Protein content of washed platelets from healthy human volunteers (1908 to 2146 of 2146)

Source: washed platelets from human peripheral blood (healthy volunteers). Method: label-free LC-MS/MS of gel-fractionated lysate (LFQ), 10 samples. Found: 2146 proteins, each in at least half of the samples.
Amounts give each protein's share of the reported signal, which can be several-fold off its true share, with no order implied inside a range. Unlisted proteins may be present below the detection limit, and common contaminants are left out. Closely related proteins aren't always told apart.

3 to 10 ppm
ATP-binding cassette sub-family C member 3 (ABCC3) [O15438]; ATP-binding cassette sub-family F member 1 (ABCF1) [Q8NE71]; Acetyl-CoA carboxylase 1 (ACACA) [Q13085]; Short-chain specific acyl-CoA dehydrogenase, mitochondrial (ACADS) [P16219]; Long-chain-fatty-acid--CoA ligase (ACSL1) [E7EPM6]; N(4)-(beta-N-acetylglucosaminyl)-L-asparaginase (AGA) [P20933]; RAC-alpha serine/threonine-protein kinase (AKT1) [P31749]; Protein AMBP (AMBP) [P02760]; Annexin A6 (ANXA6) [P08133]; AP-4 complex subunit beta-1 (AP4B1) [Q9Y6B7]; DNA dC->dU-editing enzyme APOBEC-3C (APOBEC3C) [Q9NRW3]; Rho guanine nucleotide exchange factor 12 (ARHGEF12) [E9PMR6]; Isoaspartyl peptidase/L-asparaginase (ASRGL1) [Q7L266]; Autophagy protein 5 (ATG5) [Q9H1Y0]; Ubiquitin-like modifier-activating enzyme ATG7 (ATG7) [O95352]; Phospholipid-transporting ATPase IF (ATP11B) [Q9Y2G3]; V-type proton ATPase subunit D (ATP6V1D) [Q9Y5K8]; Beta-1,4-galactosyltransferase 1 (B4GALT1) [P15291]; Branched-chain alpha-ketoacid dehydrogenase kinase (BCKDK) [O14874]; D-beta-hydroxybutyrate dehydrogenase, mitochondrial (BDH1) [Q02338].
UPF0696 protein C11orf68 (C11orf68) [Q9H3H3]; Uncharacterized protein C1orf198 (C1orf198) [Q9H425]; Complement C5 (C5) [P01031]; Calcium homeostasis modulator protein 5 (CALHM5) [Q8N5C1]; Probable cysteine--tRNA ligase, mitochondrial (CARS2) [Q9HA77]; E3 ubiquitin-protein ligase CBL (CBL) [P22681]; Cyclin-Y (CCNY) [Q8ND76]; Early activation antigen CD69 (CD69) [Q07108]; Charged multivesicular body protein 1A (CHMP1A) [F8VUA2]; Claudin-5 (CLDN5) [O00501]; C-type lectin domain family 11 member A (CLEC11A) [Q9Y240]; Carboxypeptidase B2 (CPB2) [Q96IY4]; Cartilage associated protein (CRTAP) [C9JP16]; Cullin-4A (CUL4A) [Q13619]; Cytochrome P450 20A1 (CYP20A1) [Q6UW02]; DDB1- and CUL4-associated factor 7 (DCAF7) [P61962]; Density-regulated protein (DENR) [O43583]; DnaJ homolog subfamily C member 10 (DNAJC10) [Q8IXB1]; Developmentally-regulated GTP-binding protein 2 (DRG2) [P55039]; Cytoplasmic dynein 1 light intermediate chain 1 (DYNC1LI1) [Q9Y6G9].
EF-hand domain-containing protein D2 (EFHD2) [Q96C19]; Protein EFR3 homolog A (EFR3A) [Q14156]; ELMO domain-containing protein 2 (ELMOD2) [Q8IZ81]; ER membrane protein complex subunit 3 (EMC3) [Q9P0I2]; Enolase-phosphatase E1 (ENOPH1) [Q9UHY7]; Bis(5'-adenosyl)-triphosphatase ENPP4 (ENPP4) [Q9Y6X5]; Protein 4.2 (EPB42) [P16452]; Endoplasmic reticulum metallopeptidase 1 (ERMP1) [Q7Z2K6]; Exocyst complex component 3-like protein 4 (EXOC3L4) [Q17RC7]; Exocyst complex component 5 (EXOC5) [O00471]; Coagulation factor XIII B chain (F13B) [P05160]; FAS-associated factor 1 (FAF1) [Q9UNN5]; Phenylalanine--tRNA ligase alpha subunit (FARSA) [Q9Y285]; F-box only protein 7 (FBXO7) [Q9Y3I1]; NADPH:adrenodoxin oxidoreductase, mitochondrial (FDXR) [P22570]; Tyrosine-protein kinase Fes/Fps (FES) [P07332]; Farnesyltransferase, CAAX box, alpha, isoform CRA_c (FNTA) [B3KVN2]; Focadhesin (FOCAD) [Q5VW36]; FSCN1 [J3KNT0]; Ferritin light chain (FTL) [P02792].
GALNT1 [F5GY99]; Guanidinoacetate N-methyltransferase (GAMT) [Q14353]; Golgi to ER traffic protein 4 homolog (GET4) [Q7L5D6]; heparosan-N-sulfate-glucuronate 5-epimerase (GLCE) [H0YNP1]; GDP-mannose 4,6 dehydratase (GMDS) [O60547]; High mobility group protein B1 (HMGB1) [P09429]; BLOC-3 complex member HPS4 (HPS4) [Q9NQG7]; Putative hydroxypyruvate isomerase (HYI) [Q5T013]; Isopentenyl-diphosphate Delta-isomerase 1 (IDI1) [Q13907]; 2-hydroxyacyl-CoA lyase 2 (ILVBL) [A1L0T0]; INPP5K [B7Z4V9]; Interferon regulatory factor 3 (IRF3) [Q14653]; Isochorismatase domain-containing protein 2 (ISOC2) [Q96AB3]; Inter-alpha-trypsin inhibitor heavy chain 2 (ITIH2) [Q5T985]; Voltage-gated potassium channel subunit beta-2 (KCNAB2) [Q13303]; Uncharacterized protein KIAA2013 (KIAA2013) [Q8IYS2]; Kynurenine--oxoglutarate transaminase 3 (KYAT3) [Q6YP21]; Lysosomal alpha-mannosidase (MAN2B1) [O00754]; Mitogen-activated protein kinase kinase kinase kinase 5 (MAP4K5) [Q9Y4K4]; MICAL-like protein 2 (MICALL2) [Q8IY33].
Corrinoid adenosyltransferase MMAB (MMAB) [Q96EY8]; Interstitial collagenase (MMP1) [P03956]; Methylenetetrahydrofolate reductase (NADPH) (MTHFR) [P42898]; Serine/threonine-protein kinase mTOR (MTOR) [P42345]; Protein MTSS 1 (MTSS1) [O43312]; E3 ubiquitin-protein ligase MYCBP2 (MYCBP2) [O75592]; Unconventional myosin-IXb (MYO9B) [Q13459]; Arylamine N-acetyltransferase 1 (NAT1) [P18440]; SH2/SH3 adapter protein NCK1 (NCK1) [P16333]; NADH dehydrogenase [ubiquinone] iron-sulfur protein 4, mitochondrial (NDUFS4) [O43181]; NADH dehydrogenase [ubiquinone] iron-sulfur protein 8, mitochondrial (NDUFS8) [O00217]; Nectin-2 (NECTIN2) [Q92692]; Nucleoside diphosphate kinase, mitochondrial (NME4) [O00746]; N-myc-interactor (NMI) [Q13287]; OPHN1 [F5H2E3]; Oxysterol-binding protein-related protein 2 (OSBPL2) [Q9H1P3]; tRNA N6-adenosine threonylcarbamoyltransferase (OSGEP) [Q9NPF4]; Ubiquitin thioesterase otulin (OTULIN) [Q96BN8]; 4'-phosphopantetheine phosphatase (PANK4) [Q9NVE7]; Partitioning defective 3 homolog (PARD3) [Q8TEW0].
Pyruvate dehydrogenase phosphatase regulatory subunit, mitochondrial (PDPR) [Q8NCN5]; Astrocytic phosphoprotein PEA-15 (PEA15) [Q15121]; Peptidyl-prolyl cis-trans isomerase NIMA-interacting 4 (PIN4) [Q9Y237]; Multifunctional procollagen lysine hydroxylase and glycosyltransferase LH3 (PLOD3) [O60568]; Phospholipid scramblase 1 (PLSCR1) [O15162]; Patatin-like phospholipase domain-containing protein 6 (PNPLA6) [Q8IY17]; Polyribonucleotide nucleotidyltransferase 1, mitochondrial (PNPT1) [Q8TCS8]; PON2 [G3V1K3]; Protoporphyrinogen oxidase (PPOX) [P50336]; cAMP-dependent protein kinase type I-beta regulatory subunit (PRKAR1B) [P31321]; Proteasome activator complex subunit 4 (PSME4) [Q14997]; Tyrosine-protein phosphatase non-receptor type 23 (PTPN23) [Q9H3S7]; E3 ubiquitin-protein ligase RBX1 (RBX1) [P62877]; RING finger and CHY zinc finger domain-containing protein 1 (RCHY1) [Q96PM5]; Retinol dehydrogenase 13 (RDH13) [Q8NBN7]; RalBP1-associated Eps domain-containing protein 2 (REPS2) [Q8NFH8]; Regulator of G-protein signaling 19 (RGS19) [P49795]; GTP-binding protein Rit1 (RIT1) [Q92963]; Regulator of microtubule dynamics protein 1 (RMDN1) [Q96DB5]; E3 ubiquitin-protein ligase RNF170 (RNF170) [Q96K19].
Small ribosomal subunit protein eS4, X isoform (RPS4X) [P62701]; Sec1 family domain-containing protein 2 (SCFD2) [Q8WU76]; Protein transport protein Sec24B (SEC24B) [O95487]; Methanethiol oxidase (SELENBP1) [Q13228]; Selenoprotein F (SELENOF) [O60613]; Thioredoxin reductase-like selenoprotein T (SELENOT) [P62341]; Plasma protease C1 inhibitor (SERPING1) [P05155]; SID1 transmembrane family member 1 (SIDT1) [Q9NXL6]; Amino acid transporter heavy chain SLC3A2 (SLC3A2) [P08195]; Histone-lysine N-methyltransferase SMYD3 (SMYD3) [Q9H7B4]; Sorting nexin 1 (SNX1) [H0YK42]; SOS Ras/Rac guanine nucleotide exchange factor 1 (SOS1) [G5E9C8]; SPRY domain-containing protein 7 (SPRYD7) [Q5W111]; Signal recognition particle receptor subunit alpha (SRPRA) [P08240]; Metalloreductase STEAP3 (STEAP3) [Q658P3]; Striatin-interacting protein 2 (STRIP2) [Q9ULQ0]; Synaptojanin-2-binding protein (SYNJ2BP) [P57105]; Tubulin-specific chaperone E (TBCE) [Q15813]; FAST kinase domain-containing protein 4 (TBRG4) [Q969Z0]; Transferrin receptor protein 1 (TFRC) [P02786].
Transforming growth factor-beta-induced protein ig-h3 (TGFBI) [Q15582]; Thimet oligopeptidase (THOP1) [P52888]; Transmembrane emp24 domain-containing protein 1 (TMED1) [Q13445]; Transmembrane protein with metallophosphoesterase domain (TMPPE) [Q6ZT21]; Tumor necrosis factor alpha-induced protein 8-like protein 2 (TNFAIP8L2) [Q6P589]; Transportin-2 (TNPO2) [O14787]; Mitochondrial import receptor subunit TOM34 (TOMM34) [Q15785]; Torsin-1A (TOR1A) [O14656]; Thiopurine S-methyltransferase (TPMT) [P51580]; Trafficking protein particle complex subunit 1 (TRAPPC1) [Q9Y5R8]; Trafficking protein particle complex subunit 8 (TRAPPC8) [Q9Y2L5]; Tetraspanin-15 (TSPAN15) [O95858]; Tetratricopeptide repeat protein 1 (TTC1) [Q99614]; Tetratricopeptide repeat protein 5 (TTC5) [Q8N0Z6]; Gamma-tubulin complex component 2 (TUBGCP2) [Q9BSJ2]; Gamma-tubulin complex component 3 (TUBGCP3) [Q96CW5]; SUMO-conjugating enzyme UBC9 (UBE2I) [P63279]; Ubiquitin-conjugating enzyme E2 Z (UBE2Z) [Q9H832]; Ubiquitin conjugation factor E4 B (UBE4B) [O95155]; Vimentin (VIM) [P08670].
Vitamin K epoxide reductase complex subunit 1-like protein 1 (VKORC1L1) [Q8N0U8]; Vacuolar protein sorting-associated protein 18 homolog (VPS18) [Q9P253]; VPS26 endosomal protein sorting factor C (VPS26C) [A8MTY9]; Vacuolar protein sorting-associated protein 41 homolog (VPS41) [P49754]; Vacuolar protein sorting-associated protein 51 homolog (VPS51) [Q9UID3]; Vacuolar protein sorting-associated protein 52 homolog (VPS52) [Q8N1B4]; non-specific serine/threonine protein kinase (WNK1) [F5GWT4]; Exportin-4 (XPO4) [Q9C0E2]; Exportin-T (XPOT) [O43592].

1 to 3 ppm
ABLIM1 [H0Y3K7]; Aminoacyl tRNA synthase complex-interacting multifunctional protein 2 (AIMP2) [A8MU58]; ADP-ribosylation factor GTPase-activating protein 2 (ARFGAP2) [Q8N6H7]; Breakpoint cluster region protein (BCR) [P11274]; C14orf159 [G8JLP2]; C2 domain-containing protein 5 (C2CD5) [Q86YS7]; Conserved oligomeric Golgi complex subunit 7 (COG7) [P83436]; Cullin-4B (CUL4B) [Q13620]; DnaJ homolog subfamily C member 7 (DNAJC7) [Q99615]; Dedicator of cytokinesis protein 1 (DOCK1) [Q14185]; Dedicator of cytokinesis protein 2 (DOCK2) [Q92608]; E3 ubiquitin-protein ligase DTX3L (DTX3L) [Q8TDB6].
Epoxide hydrolase 1 (EPHX1) [P07099]; Endoplasmic reticulum aminopeptidase 2 (ERAP2) [Q6P179]; Oxaloacetate tautomerase FAHD1, mitochondrial (FAHD1) [Q6P587]; Ferrochelatase, mitochondrial (FECH) [P22830]; Fermitin family homolog 2 (FERMT2) [Q96AC1]; FERM domain-containing protein 4B (FRMD4B) [Q9Y2L6]; Protein furry homolog-like (FRYL) [O94915]; FYVE and coiled-coil domain-containing protein 1 (FYCO1) [Q9BQS8]; Ras GTPase-activating protein-binding protein 1 (G3BP1) [Q13283]; UDP-glucose 4-epimerase (GALE) [Q14376]; GMIP [E7ERB7]; N-acetylglucosamine-6-sulfatase (GNS) [P15586].
G protein-coupled receptor kinase 5 (GRK5) [P34947]; GTP-binding protein 1 (GTPBP1) [O00178]; Histone H1.3 (H1-3) [P16402]; HEAT repeat-containing protein 5A (HEATR5A) [Q86XA9]; HECT domain E3 ubiquitin protein ligase 4 (HECTD4) [F8VWT9]; Homogentisate 1,2-dioxygenase (HGD) [Q93099]; Immunoglobulin heavy variable 3-13 (IGHV3-13) [P01766]; Junction plakoglobin (JUP) [P14923]; Lysocardiolipin acyltransferase 1 (LCLAT1) [Q6UWP7]; Leptin receptor gene-related protein (LEPROT) [O15243]; Prelamin-A/C (LMNA) [P02545]; Mitogen-activated protein kinase kinase kinase kinase 2 (MAP4K2) [Q12851].
Stress-activated protein kinase JNK (MAPK9) [J3KNK1]; MAP/microtubule affinity-regulating kinase 3 (MARK3) [P27448]; Mitochondrial pyruvate carrier 2 (MPC2) [O95563]; Thrombopoietin receptor (MPL) [Q5JUY5]; Large ribosomal subunit protein mL38 (MRPL38) [Q96DV4]; Protein LYRIC (MTDH) [Q86UE4]; c-Myc-binding protein (MYCBP) [Q99417]; Oxidized purine nucleoside triphosphate hydrolase (NUDT1) [P36639]; Inositol polyphosphate 5-phosphatase OCRL (OCRL) [Q01968]; Phenazine biosynthesis-like domain-containing protein (PBLD) [P30039]; 2',5'-phosphodiesterase 12 (PDE12) [Q6L8Q7]; Pyruvate dehydrogenase protein X component, mitochondrial (PDHX) [O00330].
Pyridoxal-dependent decarboxylase domain-containing protein 1 (PDXDC1) [Q6P996]; Phosphatidylinositol 5-phosphate 4-kinase type-2 beta (PIP4K2B) [P78356]; Serine/threonine-protein phosphatase 2A 56 kDa regulatory subunit delta isoform (PPP2R5D) [Q14738]; RAD50-interacting protein 1 (RINT1) [Q6NUQ1]; 2-5A-dependent ribonuclease (RNASEL) [Q05823]; 40S ribosomal protein S21 (RPS21) [Q8WVC2]; NAD-dependent protein deacylase sirtuin-5, mitochondrial (SIRT5) [Q9NXA8]; Superkiller complex protein 2 (SKIC2) [Q15477]; Sodium/hydrogen exchanger 1 (SLC9A1) [P19634]; Structural maintenance of chromosomes protein 3 (SMC3) [Q9UQE7]; SNARE-associated protein Snapin (SNAPIN) [O95295]; Sorting nexin-4 (SNX4) [O95219].
Inactive C-alpha-formylglycine-generating enzyme 2 (SUMF2) [Q8NBJ7]; Tetratricopeptide repeat protein 39B (TTC39B) [Q5VTQ0]; Ubiquitin conjugation factor E4 A (UBE4A) [Q14139]; Vacuolar protein sorting-associated protein 37B (VPS37B) [Q9H9H4]; Syndetin (VPS50) [Q96JG6]; Vacuolar protein sorting-associated protein 53 homolog (VPS53) [Q5VIR6]; Vesicle transport through interaction with t-SNAREs homolog 1B (VTI1B) [Q9UEU0]; Zinc finger protein-like 1 (ZFPL1) [O95159]; Centromere/kinetochore protein zw10 homolog (ZW10) [O43264].

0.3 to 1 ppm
Glutamate--cysteine ligase catalytic subunit (GCLC) [P48506].